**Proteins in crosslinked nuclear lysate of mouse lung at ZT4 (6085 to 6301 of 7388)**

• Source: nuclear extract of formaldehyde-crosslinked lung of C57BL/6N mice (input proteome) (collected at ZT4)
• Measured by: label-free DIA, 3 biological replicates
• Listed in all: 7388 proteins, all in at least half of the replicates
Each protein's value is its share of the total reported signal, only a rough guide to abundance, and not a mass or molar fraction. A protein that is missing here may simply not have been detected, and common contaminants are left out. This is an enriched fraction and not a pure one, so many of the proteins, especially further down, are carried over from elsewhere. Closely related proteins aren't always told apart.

rank	symbol	protein name	abundance (ppm)	seen in	annotated in
6085	Nrap	Nebulin-related-anchoring protein	5.6	3/3	
6086	Cpne8	Copine-8	5.6	3/3	
6087	Trmt2a	tRNA (uracil-5-)-methyltransferase homolog A	5.6	3/3	cytoplasm and cytosol
6088	Wtip	Wilms tumor protein 1-interacting protein	5.6	3/3	cell junction and focal adhesion
6089	Atpaf2	ATP synthase mitochondrial F1 complex assembly factor 2	5.6	3/3	mitochondrion
6090	Gdpgp1	GDP-D-glucose phosphorylase 1	5.6	3/3	cytoplasm
6091	Sorcs2	VPS10 domain-containing receptor SorCS2	5.6	3/3	cell membrane and cell projection
6092	Zng1	Zinc-regulated GTPase metalloprotein activator 1	5.6	3/3	nucleus
6093	Arap2	Arf-GAP with Rho-GAP domain, ANK repeat and PH domain-containing protein 2	5.6	3/3	cytoplasm
6094	Psmg2	Proteasome assembly chaperone 2	5.6	3/3	nucleus
6095	Lmbrd1	Lysosomal cobalamin transport escort protein LMBD1	5.6	3/3	endoplasmic reticulum and lysosome
6096	Cnot4	CCR4-NOT transcription complex subunit 4	5.6	3/3	cytoplasm and nucleus
6097	Ahdc1	Transcription factor Gibbin	5.6	3/3	nucleus and chromosome
6098	Hgh1	Protein HGH1 homolog	5.6	3/3	
6099	Rnf13	E3 ubiquitin-protein ligase RNF13	5.6	3/3	endoplasmic reticulum and late endosome membrane
6100	2410004B18Rik	Isoform of Q9CWU4, RIKEN cDNA 2410004B18 gene	5.6	3/3	
6101	Tmed1	Transmembrane emp24 domain-containing protein 1	5.6	3/3	cell membrane and endoplasmic reticulum
6102	Gabpb1	GA-binding protein subunit beta-1	5.6	3/3	nucleus
6103	Nfkbib	NF-kappa-B inhibitor beta	5.6	3/3	cytoplasm and nucleus
6104	Mrpl47	Large ribosomal subunit protein uL29m	5.6	3/3	mitochondrion
6105	Ndc1	Nucleoporin NDC1	5.6	3/3	nucleus and nuclear pore complex
6106	Pisd	Phosphatidylserine decarboxylase proenzyme, mitochondrial	5.6	3/3	mitochondrion and cytoplasm
6107	Galnt11	Polypeptide N-acetylgalactosaminyltransferase 11	5.5	2/3	Golgi
6108	Gnpat	Dihydroxyacetone phosphate acyltransferase	5.5	3/3	peroxisome
6109	Runx1	Runt-related transcription factor 1	5.5	3/3	nucleus
6110	Fastk	Fas-activated serine/threonine kinase	5.5	3/3	mitochondrion
6111	Ccdc12	Coiled-coil domain-containing protein 12	5.5	3/3	
6112	Cdk14	Cyclin-dependent kinase 14	5.5	3/3	cell membrane and cytoplasm
6113	Ntan1	Protein N-terminal asparagine amidohydrolase	5.5	3/3	cytoplasm
6114	Csgalnact2	Chondroitin sulfate N-acetylgalactosaminyltransferase 2	5.5	3/3	Golgi
6115	Tada3	Transcriptional adapter 3	5.5	3/3	nucleus
6116	Dock5	Dedicator of cytokinesis protein 5	5.5	3/3	cytoplasm and cell membrane
6117	Hapln1	Hyaluronan and proteoglycan link protein 1	5.5	3/3	secreted and extracellular space
6118	Nr2f2	COUP transcription factor 2	5.5	3/3	nucleus
6119	Lrrk1	Leucine-rich repeat serine/threonine-protein kinase 1	5.5	3/3	cytoplasm and cell membrane
6120	Gle1	mRNA export factor GLE1	5.5	3/3	nucleus and cytoplasm
6121	Cfap410	Cilia- and flagella-associated protein 410	5.5	3/3	cell projection and cilium
6122	Clk2	Dual specificity protein kinase CLK2	5.5	2/3	nucleus
6123	Me3	NADP-dependent malic enzyme, mitochondrial	5.5	3/3	mitochondrion
6124	Tubgcp6	Gamma-tubulin complex component 6	5.5	3/3	cytoplasm and cytoskeleton
6125	Rnf25	E3 ubiquitin-protein ligase RNF25	5.5	3/3	cytoplasm
6126	Igfbp4	Insulin-like growth factor-binding protein 4	5.5	3/3	secreted
6127	Gm11992	Uncharacterized protein C7orf57 homolog	5.5	3/3	
6128	Dhtkd1	2-oxoadipate dehydrogenase complex component E1	5.5	2/3	mitochondrion
6129	Wdr20	WD repeat domain 20	5.5	3/3	
6130	Irak4	Interleukin-1 receptor-associated kinase 4	5.5	3/3	cytoplasm
6131	Cd2bp2	CD2 antigen cytoplasmic tail-binding protein 2	5.5	3/3	cytoplasm and nucleus
6132	Dgcr8	Microprocessor complex subunit DGCR8	5.5	3/3	nucleus and nucleolus
6133	Pitpnc1	Cytoplasmic phosphatidylinositol transfer protein 1	5.5	3/3	cytoplasm and nucleus
6134	Znf706	Zinc finger protein 706	5.5	3/3	cytoplasm and nucleus
6135	Trim35	E3 ubiquitin-protein ligase TRIM35	5.5	3/3	cytoplasm and nucleus
6136	Acbd6	Acyl-CoA-binding domain-containing protein 6	5.5	3/3	cytoplasm and nucleus
6137	Med1	Mediator of RNA polymerase II transcription subunit 1	5.5	3/3	nucleus
6138	Zmynd8	Isoform of A2A484, Zinc finger, MYND-type containing 8	5.5	3/3	
6139	Pex6	Peroxisomal ATPase PEX6	5.5	3/3	cytoplasm and cytosol
6140	Med18	Mediator of RNA polymerase II transcription subunit 18	5.5	3/3	nucleus
6141	Fam76a	Protein FAM76A	5.4	3/3	
6142	Ubxn4	UBX domain-containing protein 4	5.4	3/3	endoplasmic reticulum and nucleus
6143	Ubr7	Putative E3 ubiquitin-protein ligase UBR7	5.4	3/3	
6144	Nifk	MKI67 FHA domain-interacting nucleolar phosphoprotein	5.4	3/3	nucleus and nucleolus
6145	Usp40	Ubiquitin carboxyl-terminal hydrolase 40	5.4	3/3	
6146	Srbd1	S1 RNA-binding domain-containing protein 1	5.4	3/3	
6147	Fto	Alpha-ketoglutarate-dependent dioxygenase FTO	5.4	3/3	nucleus and cytoplasm
6148	Cep41	Centrosomal protein of 41 kDa	5.4	3/3	cytoplasm and cytoskeleton
6149	N4bp3	NEDD4-binding protein 3	5.4	3/3	cytoplasmic vesicle and cell projection
6150	Vill	Villin-like protein	5.4	3/3	
6151	Mta3	Metastasis-associated protein MTA3	5.4	3/3	nucleus and cytoplasm
6152	Fundc2	FUN14 domain-containing protein 2	5.4	3/3	mitochondrion and nucleus
6153	Bad	Bcl2-associated agonist of cell death	5.4	3/3	mitochondrion and cytoplasm
6154	Noc2l	Nucleolar complex protein 2 homolog	5.4	3/3	nucleus and nucleoplasm
6155	Dnaaf9	Dynein axonemal assembly factor 9	5.4	3/3	
6156	Gsdmc2	Gasdermin-C2	5.4	2/3	cytoplasm and cytosol
6157	Crocc	Rootletin	5.4	3/3	cytoplasm and cytoskeleton
6158	Pstpip2	Proline-serine-threonine phosphatase-interacting protein 2	5.4	3/3	cytoplasm and membrane
6159	Gtpbp8	GTP-binding protein 8	5.4	3/3	
6160	Apom	Apolipoprotein M	5.4	3/3	secreted
6161	Med11	Mediator of RNA polymerase II transcription subunit 11	5.3	3/3	nucleus
6162	Elp6	Elongator complex protein 6	5.3	3/3	cytoplasm and nucleus
6163	Zfx	Zinc finger X-chromosomal protein	5.3	3/3	nucleus
6164	Ctsg	Cathepsin G	5.3	3/3	cell membrane and cytoplasmic granule
6165	Cfap20	Cilia- and flagella-associated protein 20	5.3	3/3	nucleus and cytoplasm
6166	Oscp1	Protein OSCP1	5.3	3/3	basal cell membrane
6167	Fam241a	Uncharacterized protein FAM241A	5.3	3/3	membrane
6168	Uri1	Unconventional prefoldin RPB5 interactor	5.3	3/3	nucleus and cytoplasm
6169	Med12	Mediator of RNA polymerase II transcription subunit 12	5.3	3/3	nucleus
6170	Plekhb2	Pleckstrin homology domain-containing family B member 2	5.3	3/3	recycling endosome membrane
6171	Oma1	Metalloendopeptidase OMA1, mitochondrial	5.3	3/3	mitochondrion
6172	Pcdh17	Protocadherin 17	5.3	3/3	
6173	Cdk1	Cyclin-dependent kinase 1	5.3	3/3	nucleus and cytoplasm
6174	Osgep	tRNA N6-adenosine threonylcarbamoyltransferase	5.3	3/3	cytoplasm and nucleus
6175	Ecd	Protein ecdysoneless homolog	5.3	3/3	cytoplasm and nucleus
6176	Ppp2r5b	Serine/threonine-protein phosphatase 2A 56 kDa regulatory subunit beta isoform	5.3	3/3	cytoplasm
6177	Phf6	PHD finger protein 6	5.3	3/3	nucleus and nucleolus
6178	Folh1	Glutamate carboxypeptidase 2	5.3	2/3	cell membrane
6179	Npl	N-acetylneuraminate lyase	5.3	3/3	cytoplasm
6180	Dgka	Diacylglycerol kinase alpha	5.3	3/3	cytoplasm and cytosol
6181	Psat1	Phosphoserine aminotransferase	5.3	3/3	
6182	Nedd9	Enhancer of filamentation 1	5.3	3/3	cytoplasm and cell cortex
6183	Foxa1	Hepatocyte nuclear factor 3-alpha	5.3	3/3	nucleus
6184	Shmt1	Serine hydroxymethyltransferase, cytosolic	5.3	3/3	cytoplasm
6185	Med30	Mediator of RNA polymerase II transcription subunit 30	5.3	3/3	nucleus
6186	Pstpip1	Proline-serine-threonine phosphatase-interacting protein 1	5.3	3/3	cytoplasm and perinuclear region
6187	Pcid2	PCI domain-containing protein 2	5.2	3/3	cytoplasm and nucleus
6188	Ift74	Intraflagellar transport protein 74 homolog	5.2	3/3	cell projection and cilium
6189	Klk10	Kallikrein j	5.2	2/3	
6190	Dcp1b	mRNA-decapping enzyme 1B	5.2	3/3	cytoplasm and nucleus
6191	Ifih1	Interferon-induced helicase C domain-containing protein 1	5.2	3/3	cytoplasm and nucleus
6192	Mtrf1l	Peptide chain release factor 1-like, mitochondrial	5.2	2/3	mitochondrion
6193	Tceanc2	Transcription elongation factor A N-terminal and central domain-containing protein 2	5.2	2/3	nucleus
6194	Lsg1	Large subunit GTPase 1 homolog	5.2	3/3	cytoplasm and endoplasmic reticulum
6195	Pheta2	Sesquipedalian-2	5.2	3/3	early endosome and recycling endosome
6196	Far1	Fatty acyl-CoA reductase 1	5.2	2/3	peroxisome
6197	Ebag9	Receptor-binding cancer antigen expressed on SiSo cells	5.2	2/3	Golgi
6198	Ppip5k2	Inositol hexakisphosphate and diphosphoinositol-pentakisphosphate kinase 2	5.2	3/3	cytoplasm and cytosol
6199	Upk1b	Uroplakin-1b	5.2	3/3	membrane
6200	Itgax	Integrin alpha-X	5.2	3/3	membrane
6201	Armh3	Armadillo-like helical domain-containing protein 3	5.2	2/3	Golgi and cytoplasm
6202	Cnot6l	CCR4-NOT transcription complex subunit 6-like	5.2	3/3	cytoplasm and nucleus
6203	Ttc13	Tetratricopeptide repeat domain 13	5.2	3/3	
6204	Pex2	Peroxisome biogenesis factor 2	5.2	2/3	peroxisome
6205	Pdk4	[Pyruvate dehydrogenase (acetyl-transferring)] kinase isozyme 4, mitochondrial	5.2	2/3	mitochondrion
6206	Mrps15	Small ribosomal subunit protein uS15m	5.2	3/3	mitochondrion
6207	Snrk	SNF-related serine/threonine-protein kinase	5.2	3/3	nucleus
6208	Hat1	Histone acetyltransferase type B catalytic subunit	5.2	2/3	nucleus and mitochondrion
6209	L1cam	Neural cell adhesion molecule L1	5.2	2/3	cell membrane and cell projection
6210	Pcyox1l	Prenylcysteine oxidase 1-like	5.2	3/3	secreted
6211	Rhbdd1	Rhomboid-related protein 4	5.2	3/3	endoplasmic reticulum and mitochondrion
6212	Tex2	Testis-expressed protein 2	5.2	3/3	endoplasmic reticulum and nucleus
6213	Cdan1	Codanin-1	5.2	3/3	cytoplasm and nucleus
6214	Nelfe	Negative elongation factor E	5.2	3/3	nucleus and chromosome
6215	Usp16	Ubiquitin carboxyl-terminal hydrolase 16	5.2	3/3	nucleus and cytoplasm
6216	Med14	Mediator of RNA polymerase II transcription subunit 14	5.2	3/3	nucleus
6217	Mrpl18	Large ribosomal subunit protein uL18m	5.2	3/3	mitochondrion
6218	Ryr2	Ryanodine receptor 2	5.1	3/3	sarcoplasmic reticulum membrane
6219	Taf8	Transcription initiation factor TFIID subunit 8	5.1	3/3	nucleus and cytoplasm
6220	Rps6kc1	Ribosomal protein S6 kinase delta-1	5.1	3/3	cytoplasm and membrane
6221	Ctc1	CST complex subunit CTC1	5.1	3/3	nucleus and chromosome
6222	Vmac	Vimentin-type intermediate filament-associated coiled-coil protein	5.1	2/3	cytoplasm
6223	Gabpb2	GA-binding protein subunit beta-2	5.1	3/3	nucleus
6224	Naa80	N-alpha-acetyltransferase 80	5.1	3/3	cytoplasm and cytosol
6225	Zhx1	Zinc fingers and homeoboxes protein 1	5.1	3/3	nucleus
6226	Ccdc127	Coiled-coil domain-containing protein 127	5.1	3/3	
6227	Adrm1	Proteasomal ubiquitin receptor ADRM1	5.1	3/3	cytoplasm and nucleus
6228	Aldh3b2	Aldehyde dehydrogenase family 3 member B2	5.1	3/3	lipid droplet
6229	Znf219	Zinc finger protein 219	5.1	3/3	nucleus
6230	Cfp	Properdin	5.1	3/3	secreted
6231	Sqle	Squalene monooxygenase	5.1	3/3	microsome membrane and endoplasmic reticulum
6232	Arid4a	AT-rich interactive domain-containing protein 4A	5.1	3/3	nucleus
6233	Sde2	Splicing regulator SDE2	5.1	3/3	nucleus and cytoplasm
6234	Spint1	Kunitz-type protease inhibitor 1	5.1	3/3	secreted and cytoplasm
6235	Usp32	Ubiquitin carboxyl-terminal hydrolase 32	5.1	3/3	Golgi
6236	Inhca	Inhibitor of carbonic anhydrase	5.1	3/3	secreted
6237	Coq8b	Atypical kinase COQ8B, mitochondrial	5.1	3/3	mitochondrion and cytoplasm
6238	Ecsit	Evolutionarily conserved signaling intermediate in Toll pathway, mitochondrial	5.1	3/3	cytoplasm and nucleus
6239	Msl1	Male-specific lethal 1 homolog	5.1	3/3	nucleus and nucleoplasm
6240	Pdp2	[Pyruvate dehydrogenase [acetyl-transferring]]-phosphatase 2, mitochondrial	5.1	3/3	mitochondrion
6241	Rabl2	Rab-like protein 2A	5.1	3/3	
6242	Gadd45gip1	Large ribosomal subunit protein mL64	5	3/3	mitochondrion and nucleus
6243	Prex1	Phosphatidylinositol 3,4,5-trisphosphate-dependent Rac exchanger 1 protein	5	3/3	cytoplasm and cytosol
6244	Ssh3	Protein phosphatase Slingshot homolog 3	5	3/3	cytoplasm and cytoskeleton
6245	Erf	ETS domain-containing transcription factor ERF	5	3/3	nucleus
6246	Chd8	Chromodomain-helicase-DNA-binding protein 8	5	3/3	nucleus
6247	Lrrc7	Leucine-rich repeat-containing protein 7	5	2/3	cytoplasm and postsynaptic density
6248	Slit2	Slit homolog 2 protein	5	3/3	secreted
6249	Commd6	COMM domain-containing protein 6	5	3/3	nucleus and cytoplasm
6250	Fli1	Friend leukemia integration 1 transcription factor	5	3/3	nucleus
6251	Chmp2b	Charged multivesicular body protein 2b	5	3/3	cytoplasm and cytosol
6252	Dchs1	Protocadherin-16	5	3/3	cell membrane
6253	Traf6	TNF receptor-associated factor 6	5	3/3	cytoplasm and cell cortex
6254	Alas1	5-aminolevulinate synthase, non-specific, mitochondrial	5	3/3	mitochondrion
6255	Wdr70	WD repeat-containing protein 70	5	3/3	
6256	Agr2	Anterior gradient protein 2 homolog	5	3/3	secreted and endoplasmic reticulum
6257	Prmt9	Protein arginine N-methyltransferase 9	5	3/3	cytoplasm
6258	Gipc3	PDZ domain-containing protein GIPC3	5	3/3	
6259	Kifc3	Kinesin-like protein KIFC3	5	3/3	cytoplasm and cytoskeleton
6260	Timm10b	Mitochondrial import inner membrane translocase subunit Tim10 B	4.9	3/3	mitochondrion
6261	Pex11b	Peroxisomal membrane protein 11B	4.9	3/3	peroxisome
6262	Osbpl1a	Oxysterol-binding protein-related protein 1	4.9	3/3	late endosome
6263	Micos10	MICOS complex subunit Mic10	4.9	2/3	mitochondrion
6264	Cebpa	CCAAT/enhancer-binding protein alpha	4.9	3/3	nucleus and nucleolus
6265	Hid1	Protein HID1	4.9	3/3	cytoplasm and Golgi
6266	Misp	Mitotic interactor and substrate of PLK1	4.9	3/3	cell junction and focal adhesion
6267	Mrpl54	Large ribosomal subunit protein mL54	4.9	3/3	mitochondrion
6268	Arhgap32	Rho GTPase-activating protein 32	4.9	3/3	postsynaptic density and cell projection
6269	Haus5	HAUS augmin-like complex subunit 5	4.9	3/3	cytoplasm and cytoskeleton
6270	Ikzf1	DNA-binding protein Ikaros	4.9	3/3	nucleus and cytoplasm
6271	Pde4dip	Myomegalin	4.9	3/3	cytoplasm and cytoskeleton
6272	Pcolce2	Procollagen C-endopeptidase enhancer 2	4.9	3/3	secreted
6273	Got1	Aspartate aminotransferase, cytoplasmic	4.9	3/3	cytoplasm
6274	Stard9	StAR-related lipid transfer protein 9	4.9	3/3	cytoplasm and cytoskeleton
6275	2310022A10Rik	Isoform of Q8R3Y5, RIKEN cDNA 2310022A10 gene	4.9	3/3	
6276	Pde8a	High affinity cAMP-specific and IBMX-insensitive 3',5'-cyclic phosphodiesterase 8A	4.9	3/3	
6277	Retreg1	Reticulophagy regulator 1	4.9	3/3	Golgi and endoplasmic reticulum
6278	Pxdc1	PX domain-containing protein 1	4.9	3/3	
6279	Pafah2	Platelet-activating factor acetylhydrolase 2, cytoplasmic	4.9	3/3	cytoplasm and membrane
6280	Atad2	ATPase family AAA domain-containing protein 2	4.9	3/3	nucleus
6281	Nt5dc1	5'-nucleotidase domain-containing protein 1	4.9	3/3	
6282	Ints12	Integrator complex subunit 12	4.9	3/3	nucleus
6283	Unc45b	Protein unc-45 homolog B	4.9	2/3	cytoplasm and myofibril
6284	Wwc1	Protein KIBRA	4.9	3/3	cytoplasm and perinuclear region
6285	Zer1	Protein zer-1 homolog	4.9	3/3	
6286	Man2b1	Lysosomal alpha-mannosidase	4.9	3/3	lysosome
6287	Dhx57	Putative ATP-dependent RNA helicase DHX57	4.9	3/3	
6288	Atp9b	Probable phospholipid-transporting ATPase IIB	4.9	3/3	Golgi
6289	Parl	Presenilin-associated rhomboid-like protein, mitochondrial	4.8	2/3	mitochondrion and nucleus
6290	Sin3b	Paired amphipathic helix protein Sin3b	4.8	3/3	nucleus
6291	Asf1a	Histone chaperone ASF1A	4.8	3/3	nucleus and chromosome
6292	Mdc1	Mediator of DNA damage checkpoint protein 1	4.8	3/3	nucleus and chromosome
6293	Smyd2	N-lysine methyltransferase SMYD2	4.8	3/3	cytoplasm and cytosol
6294	Gtf2b	Transcription initiation factor IIB	4.8	3/3	nucleus and chromosome
6295	Wbp4	WW domain-binding protein 4	4.8	3/3	nucleus
6296	Atpaf1	ATP synthase mitochondrial F1 complex assembly factor 1	4.8	3/3	mitochondrion
6297	Rere	Arginine-glutamic acid dipeptide repeats protein	4.8	3/3	nucleus and pml body
6298	Orai1	Calcium release-activated calcium channel protein 1	4.8	3/3	cell membrane and basolateral cell membrane
6299	Ccdc174	Coiled-coil domain-containing protein 174	4.8	3/3	nucleus
6300	Ap4m1	AP-4 complex subunit mu-1	4.8	2/3	Golgi and early endosome
6301	Lamc3	Laminin subunit gamma-3	4.8	3/3	secreted and extracellular space